== atg7 Ubiquitin-like modifier-activating enzyme ATG7 in Danio rerio ==

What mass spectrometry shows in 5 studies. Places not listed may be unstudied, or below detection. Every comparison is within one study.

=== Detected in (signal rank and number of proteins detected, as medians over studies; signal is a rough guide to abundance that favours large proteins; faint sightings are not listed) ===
- sperm	#760 of 4700 (1 study)
- embryo	#1300 of 7700 (1 study)
- atrium	#2800 of 5300 (1 study)
- ventricle	#2900 of 5000 (1 study)
- larval trunk	#3500 of 6800 (1 study)
- larva	#3400 of 6000 (1 study)